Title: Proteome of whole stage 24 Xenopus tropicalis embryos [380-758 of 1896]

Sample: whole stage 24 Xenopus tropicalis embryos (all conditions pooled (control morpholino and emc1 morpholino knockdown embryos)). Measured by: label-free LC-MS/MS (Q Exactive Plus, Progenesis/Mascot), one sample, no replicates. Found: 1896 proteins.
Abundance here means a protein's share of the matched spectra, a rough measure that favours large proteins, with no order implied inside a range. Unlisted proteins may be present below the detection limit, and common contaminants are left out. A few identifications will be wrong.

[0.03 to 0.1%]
aamp (Angio-associated migratory cell protein) [A4IHJ1]; abcf1 (ATP-binding cassette subfamily F member 1) [F7CF37]; abcf2 (ATP-binding cassette subfamily F member 2) [F7AQU5]; acads (Acyl-CoA dehydrogenase short chain) [Q6P324]; acsl1 (Uncharacterized protein) [F6RDG4]; actn1 (Actinin alpha 1) [F7B6G0]; actr1a (ARP1 actin-related protein 1 homolog A) [A9UMK9]; actr2 (Actin-related protein 2) [Q5BL41]; adk (Adenosine kinase) [F7DUH2]; adrm1 (Proteasomal ubiquitin receptor ADRM1) [Q6P877]; agr2 (Anterior gradient protein 2) [G1K3K7]; akr1a1 (Aldo-keto reductase family 1 member A1) [Q28FD1].
akr1b1 (Aldo-keto reductase family 1, member B1 (aldose reductase)) [F7EMI3]; aldh16a1 (Aldehyde dehydrogenase 16 family member A1) [F6WD75]; amt (Aminomethyltransferase) [F7EHJ3]; anxa2 (Annexin) [Q6P7M0]; ap1b1 (AP complex subunit beta) [B2GUA2]; arpc2 (Arp2/3 complex 34 kDa subunit) [Q6GL82]; atl3 (Uncharacterized protein) [F6ZDU8]; atp2a2 (Calcium-transporting ATPase) [F6ZZM0]; atp5me (ATP synthase, H+ transporting, mitochondrial F1F0 complex, subunit e) [B3DLE6]; atp5mg (ATP synthase, H+ transporting, mitochondrial Fo complex subunit G) [A9JSC4]; atp6v1e1 (ATPase, H+ transporting, lysosomal 31kDa, V1 subunit E) [Q6P8D7]; atp6v1h (Uncharacterized protein) [F6ZE96].
btf3 (Transcription factor BTF3) [Q28IY1]; bzw1 (eIF5-mimic protein 2) [Q6P2Z0]; c12orf10 (Chromosome 12 open reading frame 10) [F6VXZ9]; c14orf159 (UPF0317 protein C14orf159 homolog, mitochondrial) [F6RC66]; c1qbp (Complement component 1, q subcomponent-binding protein) [F7C800]; calm2 (Calmodulin 1 (Phosphorylase kinase, delta)) [Q641J7]; canx (Calnexin) [F7DHS2]; capn1 (Uncharacterized protein) [F6TJS4]; capns2 (Calpain, small subunit 1) [Q28FK8]; caprin1 (Uncharacterized protein) [F6UCB2]; capza2 (Uncharacterized protein) [F6UQ81]; cars1 (Cysteine--tRNA ligase, cytoplasmic) [Q5M7N8].
cat.1 (Catalase) [F6PYM8]; cdv3 (Protein CDV3 homolog) [Q6DIS2]; ciapin1 (Anamorsin) [A4IHR0]; cirbp (Cold-inducible RNA-binding protein) [F6Q572]; clic1 (Chloride intracellular channel protein) [Q28C01]; clns1a (Chloride channel, nucleotide-sensitive, 1A) [F6WTN5]; comt.2 (Catechol-O-methyltransferase) [Q28HI0]; copb2 (Coatomer subunit beta') [F7A7Q0]; cops2 (COP9 signalosome subunit 2) [F6ZBE6]; cops3 (COP9 signalosome complex subunit 3) [Q28IV6]; cops4 (COP9 signalosome complex subunit 4) [F6PK81]; cops5 (COP9 signalosome complex subunit 5) [Q6P635].
coq6 (Ubiquinone biosynthesis monooxygenase COQ6, mitochondrial) [Q6DF46]; coro1c (Coronin) [F6S9Y9]; cox2 (Cytochrome c oxidase subunit 2) [Q5G7I7]; cox5b.2 (LOC733498 protein) [Q0VFC3]; cox6a1 (Cytochrome c oxidase subunit 6A, mitochondrial) [Q28HT2]; cox6c (Cytochrome c oxidase subunit VIc) [Q5U402]; cpvl (Carboxypeptidase, vitellogenic-like) [Q28DC5]; cryz (Crystallin zeta) [F7EK13]; csde1 (Uncharacterized protein) [F6RX48]; cth (Uncharacterized protein) [F6YTF8]; ctnnb1 (Catenin (Cadherin-associated protein), beta 1, 88kDa) [Q28GC2]; ctnnd1 (Uncharacterized protein) [F7C4Y1].
ctps1 (CTP synthase) [F6QMZ6]; ctsb (Uncharacterized protein) [F6QCK2]; ctsv (Uncharacterized protein) [F6RS02]; cyct (Cytochrome c, testis-specific) [Q6PBF4]; dapl1 (Death-associated protein-like 1) [Q28CI6]; dbt (Dihydrolipoamide acetyltransferase component of pyruvate dehydrogenase complex) [Q28E15]; ddah1 (Dimethylarginine dimethylaminohydrolase 1) [Q08BT8]; ddost (Dolichyl-diphosphooligosaccharide--protein glycosyltransferase 48 kDa subunit) [B1H3C9]; ddt (D-dopachrome decarboxylase) [Q28J83]; ddx19b (DEAD-box helicase 19B) [F6XLB4]; ddx6 (Probable ATP-dependent RNA helicase ddx6) [Q0IHV9]; decr1 (2,4-dienoyl-CoA reductase 1, mitochondrial) [F6T034].
dhfr (Dihydrofolate reductase) [F7CRR0]; dhrs11 (Dehydrogenase/reductase (SDR family) member 11) [F6QQ28]; dlst (Uncharacterized protein) [F6Y6U0]; dnmt1 (DNA (cytosine-5)-methyltransferase) [F6QE78]; dync1i2 (Cytoplasmic dynein 1 intermediate chain 2) [F7BCN5]; dync1li1 (Uncharacterized protein) [F6QEI9]; dynll1 (Dynein light chain 2) [Q6DEU5]; ece1 (Endothelin-converting enzyme 1) [F6ZIX9]; ech1 (Enoyl-CoA hydratase 1, peroxisomal) [F6QW57]; eif2a (Eukaryotic translation initiation factor 2A) [F6XD74]; eif2b5 (Eukaryotic translation initiation factor 2B subunit epsilon) [F6R6Q4]; eif2s1 (Eukaryotic translation initiation factor 2 subunit 1) [Q6GL89].
eif3d (Eukaryotic translation initiation factor 3 subunit D) [Q6P8G0]; eif3g (Eukaryotic translation initiation factor 3 subunit G) [Q28CY2]; eif3j (Eukaryotic translation initiation factor 3 subunit J) [G1K3C9]; eif3k (Eukaryotic translation initiation factor 3 subunit K) [Q28C65]; eif3m (Eukaryotic translation initiation factor 3 subunit M) [Q6DK91]; eif4a3 (Eukaryotic initiation factor 4A-III) [B7ZTW1]; eif4e (Eukaryotic translation initiation factor 4E) [Q28CE6]; eif5b (Eukaryotic translation initiation factor 5B) [F7AWE7]; eml1 (Echinoderm microtubule associated protein like 1) [F6V777]; epabp (Embryonic polyadenylate-binding protein) [Q6DEY7]; erlin2 (Erlin-2) [G1K3L4]; etf1 (Eukaryotic peptide chain release factor subunit 1) [G8JLT9].
F6XEH1 (Putative ortholog of adipocyte plasma membrane-associated protein (Protein DD16), 1 of 1); F6XH10 (Glucose-6-phosphate 1-dehydrogenase); F6YDI0 (Uncharacterized protein); F6ZTW0 (Uncharacterized protein); F6ZV90 (Uncharacterized protein); F7AFZ1 (Acyl-CoA dehydrogenase very long chain); F7B7W9 (Chromosome 14 open reading frame 166); F7C590 (NADH:ubiquinone oxidoreductase subunit B9); F7CUW9 (Uncharacterized protein); fabp3 (Uncharacterized protein) [F6W709]; farsb (Uncharacterized protein) [F7DMT3]; fbp1 (Fructose-bisphosphatase 1) [F6XZD1].
fkbp2 (Peptidylprolyl isomerase) [A9ULB7]; fkbp3 (Peptidylprolyl isomerase) [Q28IB7]; fkbp4 (Peptidylprolyl isomerase) [F7BKJ1]; flnb (Filamin B) [F6RGN3]; fnta (Farnesyltransferase, CAAX box, alpha) [B1WAX0]; fntb (Uncharacterized protein) [F6PZW9]; ftcd (Uncharacterized protein) [F7DJS4]; fus (FUS RNA-binding protein) [Q28EL3]; g3bp1 (GTPase-activating protein (SH3 domain)-binding protein 1) [Q5BL67]; gale (Galactose-4-epimerase, UDP) [Q6DIJ2]; gatm (Glycine amidinotransferase, mitochondrial) [Q6P832]; gba3 (Beta-glucosidase (3D533)) [Q0V997].
gca (Grancalcin) [B2GU47]; gdi1 (Rab GDP dissociation inhibitor) [A0A1B8Y2F0]; get3 (ATPase GET3) [Q0IIZ2]; glo1 (Glyoxalase 1) [F6QLQ4]; glod5 (Glyoxalase domain-containing protein 5) [L7N3B1]; glrx5 (Glutaredoxin 5) [Q6DJ11]; glul (Glutamine synthetase) [F6RVZ6]; gmfb (Uncharacterized protein) [L7N2L7]; gmps (Guanine monophosphate synthase) [F7CVZ8]; gnb1 (Guanine nucleotide binding protein (G protein), beta polypeptide 1) [F6RJD0]; gnpda1 (Glucosamine-6-phosphate isomerase) [F7B2V6]; gps1 (Uncharacterized protein) [F7D1Q4].
gpx4 (Glutathione peroxidase) [F6TUL6]; gspt1 (G1 to S phase transition 1) [F6YEQ5]; gsto1 (Glutathione S-transferase omega 1) [Q5PPQ3]; gstt1 (Glutathione S-transferase theta 1) [Q6DFP4]; gys1 (Glycogen [starch] synthase) [F6SGP2]; hagh (Hydroxyacylglutathione hydrolase, mitochondrial) [G1K3C6]; hars2 (Histidyl-tRNA synthetase 2) [F7A0W8]; hat1 (Histone acetyltransferase type B catalytic subunit) [B0JZ04]; hcfc1 (Host cell factor C1) [F6S084]; hdac1 (Histone deacetylase) [F6ULG8]; hdgf (Heparin-binding growth factor) [Q5BL71]; hmgb1 (High-mobility group box 1) [Q6P4N5].
hmgb2 (High mobility group box 2) [F7AP92]; hmgb3 (High-mobility group box 3) [Q6DJ93]; hn1 (Uncharacterized protein) [F6R8I4]; hnrnpa0 (Uncharacterized protein) [F6ZMQ9]; hnrnpab (Heterogeneous nuclear ribonucleoprotein A/B) [F6ZMQ0]; hnrnpdl (Heterogeneous nuclear ribonucleoprotein D-like) [Q640A2]; hnrnph1 (Heterogeneous nuclear ribonucleoprotein H1 (H)) [F6SEM4]; hnrnph3 (Heterogeneous nuclear ribonucleoprotein H3) [B2GUJ1]; hnrnpu (Heterogeneous nuclear ribonucleoprotein U (scaffold attachment factor A)) [F6RU04]; hsd17b10 (3-hydroxyacyl-CoA dehydrogenase type-2) [F7DFF3]; hsph1 (Heat shock protein family H (Hsp110) member 1) [F7AZ65]; idh1 (Isocitrate dehydrogenase) [F6WI63].
ifi30 (Interferon, gamma-inducible protein 30) [F6Q7E8]; ilf2 (Interleukin enhancer-binding factor 2 homolog) [Q6P8G1]; impdh1 (Inosine-5'-monophosphate dehydrogenase 1) [F6S675]; ipo4 (Importin 4) [F7DR98]; itgb1 (Integrin beta) [Q6P4X1]; ivd (Isovaleryl-CoA dehydrogenase, mitochondrial) [F6VHN6]; jup (Uncharacterized protein) [F6W3G7]; khsrp (KH-type splicing regulatory protein) [F7EID6]; kpna2 (Uncharacterized protein) [F6W296]; kpna6 (Uncharacterized protein) [F6VEJ8]; krt19 (Keratin 19) [F7AZB6]; ktn1 (Kinectin 1) [F6ZPI0].
L7N2Q9 (Uncharacterized protein); lap3 (Cytosol aminopeptidase) [Q5XGB9]; lgals3 (Galectin) [F6TQD3]; LOC101730710 (Glutathione S-transferase) [F6TAT2]; LOC394441 (Egg cortical granule lectin gene 1) [L7N324]; lonp1 (Lon protease homolog, mitochondrial) [F6Z4A8]; lrpprc (Leucine-rich PPR motif-containing protein, mitochondrial) [F6YDP6]; lsm1 (Uncharacterized protein) [F7B5H3]; lypla2 (Lysophospholipase II) [Q6P346]; manf (Uncharacterized protein) [F7C1L4]; map2k1 (Mitogen-activated protein kinase kinase 1) [Q66JE6]; mapk1 (Mitogen-activated protein kinase) [Q28H11].
mars (Methionyl-tRNA synthetase) [F7C3K9]; mat2a (S-adenosylmethionine synthase) [F6X2C1]; mccc2 (Methylcrotonoyl-CoA carboxylase 2) [F6SBZ2]; mcm2 (DNA replication licensing factor mcm2) [Q6DIH3]; mcts1 (Malignant T-cell-amplified sequence 1) [Q6DER1]; metap2 (Methionine aminopeptidase 2) [F7DQE9]; MGC147226 (D-arabinitol 2-dehydrogenase [ribulose-forming]) [F6WLQ7]; MGC147631 (Acyl-CoA dehydrogenase (3J649)) [F6RJY4]; MGC75752 (Ferritin) [Q6P4N0]; mmcm6 (Maternal DNA replication licensing factor mcm6) [Q28CM3]; mpst (Sulfurtransferase) [Q6DK76]; mtch2 (Mitochondrial carrier 2) [Q6P818].
mthfd1 (C-1-tetrahydrofolate synthase, cytoplasmic) [F6U5Q3]; mtpn (Myotrophin) [Q6P1S6]; myl1 (Myosin light chain 1) [F6X6F2]; myl6 (Uncharacterized protein) [F7AR40]; naa10 (ARD1 homolog A, N-acetyltransferase (S. cerevisiae)) [Q68FA9]; naa15 (N(alpha)-acetyltransferase 15, NatA auxiliary subunit) [F7BY27]; naca.2 (Nascent polypeptide-associated complex alpha subunit) [F7EEX4]; nans (N-acetylneuraminate synthase) [F7BVV6]; nars (Asparaginyl-tRNA synthetase) [F6TBY0]; naxe (NAD(P)H-hydrate epimerase) [F7DL67]; ncapd2 (Condensin complex subunit 1) [F7ESD3]; nd5 (NADH-ubiquinone oxidoreductase chain 5) [Q5G7I0].
ndrg4 (NDRG family member 3) [Q28H23]; ndufa10 (NADH:ubiquinone oxidoreductase subunit A10) [Q5M8K6]; ndufa5 (NADH dehydrogenase (Ubiquinone) 1 alpha subcomplex, 5) [Q28BN5]; ndufb10 (NADH:ubiquinone oxidoreductase subunit B10) [A4QNF0]; ndufb6 (NADH dehydrogenase (Ubiquinone) 1 beta subcomplex, 6) [Q28HL5]; ndufb7 (NADH:ubiquinone oxidoreductase subunit B7) [A4II52]; ndufs2 (NADH dehydrogenase (Ubiquinone) Fe-S protein 2, 49kDa (NADH-coenzyme Q reductase)) [Q6P2W0]; ndufs5 (LOC549928 protein) [A4QNJ5]; ndufs7 (NADH:ubiquinone oxidoreductase core subunit S7) [Q0IIU1]; ndufv2 (NADH:ubiquinone oxidoreductase core subunit V2) [F6TWV2]; nif3l1 (NIF3-like protein 1) [F6WRF6]; nipsnap3a (Uncharacterized protein) [F6ZBS9].
nit2 (Omega-amidase NIT2) [F7AD06]; nomo3 (NODAL modulator 3) [F6QRK4]; npm1 (Nucleophosmin (nucleolar phosphoprotein B23, numatrin)) [Q6PBF8]; nqo1 (NAD(P)H dehydrogenase, quinone 1) [F6VKD9]; nudc (NudC nuclear distribution protein) [F7DCK1]; nup155 (Nucleoporin 155kDa) [F6UHT0]; nup93 (Nuclear pore complex protein Nup93) [Q6NX12]; ogdhl (Oxoglutarate dehydrogenase-like) [F6R5L4]; ola1 (Obg-like ATPase 1) [Q66JG0]; otogl2 (Otogelin-like 2) [F6TZR0]; pafah1b1 (Lissencephaly-1 homolog) [Q6NZH4]; pak2 (Non-specific serine/threonine protein kinase) [F6T2E7].
pcbp3 (Novel protein similar to poly(RC) binding protein 2) [Q6GLD4]; pdhx (Dihydrolipoamide acetyltransferase component of pyruvate dehydrogenase complex) [F6PYY9]; pfdn4 (Prefoldin subunit 4) [B0BMF9]; pgd (6-phosphogluconate dehydrogenase, decarboxylating) [F7DRC3]; pgm2 (Phosphoglucomutase 2) [F7E983]; pgm3 (Phosphoacetylglucosamine mutase) [F7E0J9]; phyhdla.1 (Probable alpha-ketoglutarate-dependent hypophosphite dioxygenase-like gene a2 [provisional]) [F7CWB4]; pitpnb (Uncharacterized protein) [F6ZH34]; piwil3 (Piwi-like RNA-mediated gene silencing 3) [A0A1B8XZR1]; plbd2 (Phospholipase B-like) [F7BV61]; plin3 (Perilipin) [F6Y0T8]; ppa1 (Pyrophosphatase (inorganic) 1) [F6PVD4].
ppa2 (Uncharacterized protein) [F7E3Z3]; ppid (Peptidylprolyl isomerase D (cyclophilin D)) [Q6P894]; ppp1cc (Serine/threonine-protein phosphatase PP1-gamma catalytic subunit) [Q6NVU2]; ppp2r2d (Serine/threonine-protein phosphatase 2A 55 kDa regulatory subunit B delta isoform) [Q6DIY3]; ppp5c (Serine/threonine-protein phosphatase) [F6UEJ5]; prdx4 (Peroxiredoxin 4) [Q6DFP2]; prkar2a (Protein kinase, cAMP-dependent, regulatory subunit type II alpha) [F7CZT8]; prpf19 (PRP19/PSO4 homolog (S. cerevisiae)) [Q6GLG2]; psma4 (Proteasome endopeptidase complex) [F7CDN5]; psma5 (Proteasome subunit alpha type) [F6QN60]; psmb3 (Proteasome subunit beta type) [F7DUU5]; psmd14 (MGC97603 protein) [Q5BJ72].
psme1 (Proteasome (Prosome, macropain) 28 subunit, alpha) [Q5M8H4]; ptgr1.1 (Uncharacterized protein) [F7DPW1]; ptma (Prothymosin, alpha) [Q5BL59]; ptx (Uncharacterized protein) [F6UN55]; qdpr (Quinoid dihydropteridine reductase) [Q5HZU9]; rab2a (RAB2A, member RAS oncogene family) [F7A3D5]; rad23b (RAD23 homolog B, nucleotide excision repair protein) [Q5BKM5]; ranbp1 (RAN binding protein 1) [F6T1W6]; rangap1 (Ran GTPase-activating protein 1) [B1H2L8]; rap1gds1 (RAP1, GTP-GDP dissociation stimulator 1) [F6Q5P3]; rars1 (Arginine--tRNA ligase, cytoplasmic) [Q6P1S4]; rcc1 (Regulator of chromosome condensation 1) [Q28F63].
rheb (Ras homolog enriched in brain) [F6TB23]; rhoa (Ras homolog family member A) [Q28GJ8]; rimklb (Ribosomal modification protein rimK like family member B) [F7CX25]; rpa1 (Replication protein A 70 kDa DNA-binding subunit) [Q5FW17]; rpa3 (Rpa3 protein) [B0JZ11]; rpl11 (Ribosomal protein L11) [F6USY3]; rpl18 (Ribosomal protein L18) [F6WVF6]; rpl19 (Ribosomal protein L19) [F7EA23]; rpl21 (Uncharacterized protein) [F6QG21]; rpl22 (Large ribosomal subunit protein eL22) [Q28IL6]; rpl23 (Ribosomal protein L23) [F7E623]; rpl23a (MGC89958 protein) [Q6DEP9].
rpl24 (Ribosomal protein L24) [F6TE47]; rpl27 (60S ribosomal protein L27) [Q28FP8]; rpl27a (LOC100170552 protein) [B3DLV5]; rpl28 (Uncharacterized protein) [F6XCL8]; rpl31 (MGC90003 protein) [Q6DEN9]; rpl34 (Ribosomal protein L34) [F6ZA97]; rpl35 (Large ribosomal subunit protein uL29) [Q6PBC1]; rpl36 (Large ribosomal subunit protein eL36) [Q6DER2]; rpl37a (MGC89854 protein) [Q6AZL0]; rplp1 (Ribosomal protein, large, P1) [Q28IA8]; rplp2 (Ribosomal protein lateral stalk subunit P2) [Q28IH1]; rps14 (Ribosomal protein S14) [A4IGS7].
rps15a (Ribosomal protein S15a) [F6S192]; rps20 (MGC89921 protein) [Q6DEQ5]; rps23 (Ribosomal protein S23) [Q5HZT5]; rps24 (40S ribosomal protein S24) [A4IHK4]; rps26 (40S ribosomal protein S26) [Q6DDC9]; rps28p9 (Ribosomal protein S28 pseudogene 9) [Q0VGV3]; rps6ka3 (Ribosomal protein S6 kinase A3) [F6ZM17]; rtcb (RNA-splicing ligase RtcB homolog) [Q561P3]; rtn3 (Reticulon-3) [Q28D16]; ruvbl2 (RuvB-like helicase) [Q28GB7]; s100a11 (S100 calcium binding protein A11 (Calizzarin)) [Q28J00]; sae1 (SUMO-activating enzyme subunit 1) [G8JLT3].
sar1a (SAR1a gene homolog 1 (S. cerevisiae)) [Q6P4X3]; sec23b (SEC23B (S. cerevisiae)) [Q5BKK9]; sept2-B (Septin-2B) [A1L0Y5]; sept7 (Septin 7) [B5DFR4]; serbp1 (SERPINE1 mRNA-binding protein 1) [Q6NVU1]; serpina3k (Serine (or cysteine) proteinase inhibitor, clade A, member 3K) [Q5M911]; serpinb6 (Serpin family B member 6) [Q66KE4]; set (Uncharacterized protein) [F6RJH1]; sf3b1 (Splicing factor 3b subunit 1) [F6ZH61]; sf3b3 (Splicing factor 3b subunit 3) [F6ZI40]; shmt1 (Serine hydroxymethyltransferase) [F7A2G7]; sirt5 (NAD-dependent protein deacylase sirtuin-5, mitochondrial) [F7DKV7].
slc25a11 (MGC97830 protein) [Q566L1]; snrpb (Small nuclear ribonucleoprotein-associated protein) [F6TU57]; snrpd2 (Uncharacterized protein) [F6Q3M4]; sod2 (Superoxide dismutase) [Q6DJC5]; sptbn2 (Spectrin beta chain) [F6YQ80]; sri (Sorcin) [Q28IQ2]; srm (Spermidine synthase) [F7C7E4]; srsf5 (Serine/arginine-rich-splicing factor 5) [Q6DK94]; ssb (Uncharacterized protein) [F6XTB6]; ssbp1 (Uncharacterized protein) [F6ZGI9]; stoml2 (MGC69303 protein) [Q6GLC6]; stt3a (Dolichyl-diphosphooligosaccharide--protein glycosyltransferase subunit STT3A) [F6T963].
sub1 (Activated RNA polymerase II transcription cofactor 4) [Q6DJR3]; sucla2 (Succinate-CoA ligase subunit beta) [F7DJC8]; suclg1 (Succinate--CoA ligase) [L7N2I9]; SUCLG2 (Succinate--CoA ligase) [A0A1B8YAJ2]; sult6b1 (Sulfotransferase) [F7A3C3]; sult6b1.6 (Sulfotransferase) [L7N313]; syncrip (Synaptotagmin-binding cytoplasmic RNA-interacting protein) [B1WBI4]; tagln2 (Transgelin) [F7D4E6]; tars (threonine--tRNA ligase) [F6SGS0]; tkt (Uncharacterized protein) [F6RDE5]; tln2 (Talin 2) [F6TBH4]; tnpo2 (Transportin-2) [A0A1B8Y405].
tomm70 (LOC100125169 protein) [A4QNJ7]; trim29 (Tripartite motif-containing 29) [F7CUP8]; tsta3 (Tissue specific transplantation antigen P35B) [F6QJJ9]; tuba3e (Tubulin alpha chain) [Q5EB23]; tubb (Tubulin beta chain) [Q6GLE7]; tyrp1 (LOC549230 protein) [Q28HG0]; uba6 (Ubiquitin-like modifier-activating enzyme 6) [F6X1E9]; ube2d3 (Ubiquitin-conjugating enzyme E2 D3) [Q28EY6]; ube2l3 (Ubiquitin-conjugating enzyme E2 L3) [Q5BJ50]; ube2n (Uncharacterized protein) [F6W7A5]; uchl3 (Ubiquitin carboxyl-terminal hydrolase) [Q28GY5]; uchl5 (Ubiquitin carboxyl-terminal hydrolase) [F7E327].
ugdh (UDP-glucose 6-dehydrogenase) [Q6DK74]; uggt2 (UDP-glucose glycoprotein glucosyltransferase 2) [F6ZBQ2]; usp10 (Ubiquitin carboxyl-terminal hydrolase 10) [Q6DIJ4]; usp14 (Ubiquitin carboxyl-terminal hydrolase) [F6XN95]; usp7 (Ubiquitin-specific peptidase 7 (herpes virus-associated)) [F6X5U0]; vbp1 (Prefoldin subunit 3) [B1WB47]; vdac3 (Non-selective voltage-gated ion channel VDAC3) [F7A2F1]; vps35 (Vacuolar protein sorting-associated protein 35) [F6UDI3]; XB5830569 [provisional] (II-FBPL precursor) [L7N2H1]; XENTR_v90025796mg (Succinate dehydrogenase cytochrome b560 subunit, mitochondrial) [A0A1B8Y5U6]; XENTR_v900263352mg (Probable ATP-dependent RNA helicase DDX5) [A0A1B8XVF0]; XENTR_v90026985mg (Coatomer subunit beta) [A0A1B8Y3P6].
XENTR_v900270281mg (Isocitrate dehydrogenase) [A0A1B8Y3M9]; XENTR_v90027406mg (SWI/SNF-related, matrix-associated, actin-dependent regulator of chromatin, subfamily c, member 1) [A0A1B8Y2M2]; XENTR_v90027452mg (Uncharacterized protein) [A0A1B8Y9Z7]; XENTR_v900276441mg (Iron-binding zinc finger CDGSH type domain-containing protein) [A0A1B8XU39]; XENTR_v90027692mg (Proteasome subunit beta type-4) [A0A1B8Y1X3]; XENTR_v90027932mg (Uncharacterized protein) [A0A1B8Y1C6]; XENTR_v900284251mg (UBR-type domain-containing protein) [A0A1B8Y097]; XENTR_v90029271mg (40S ribosomal protein S25) [A0A1B8XT51]; XENTR_v90029423mg (Epiplakin 1) [A0A1B8XYE1]; XENTR_v90029512mg (Histone H4) [A0A1B8Y853]; XENTR_v90029951mg (Small ribosomal subunit protein uS15) [A0A1B8Y7N4]; XENTR_v90030382mg (Saccharopine dehydrogenase-like oxidoreductase) [A0A1B8XX15].
XENTR_v90030641mg (Thioredoxin-dependent peroxide reductase, mitochondrial) [A0A1B8Y6P9]; XENTR_v90030749mg (Multifunctional protein CAD) [A0A1B8XWK0]; XENTR_v90030884mg (Actin-related protein 3) [A0A1B8XWA2]; xpo1 (Exportin 1) [F7EP94]; xrn2 (5'-3' exoribonuclease 2) [Q28E00]; ybx1 (Nuclease sensitive element binding protein 1) [Q28IU4]; zadh2 (Zinc binding alcohol dehydrogenase, domain containing 2) [Q5M7N3].